# N-epsilon-Methyllysine

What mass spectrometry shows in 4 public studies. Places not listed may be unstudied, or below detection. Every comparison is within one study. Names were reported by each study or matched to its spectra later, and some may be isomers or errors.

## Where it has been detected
- blood plasma (Homo sapiens): 1 study
- A549 cells (Homo sapiens): 1 study
- A549 cells (Homo sapiens with Rickettsia parkeri): 1 study
- urine (Homo sapiens): 1 study
- heart (Mus musculus): 1 study

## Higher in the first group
- blood plasma from people; Wilson disease vs healthy: 1.7x (n=15)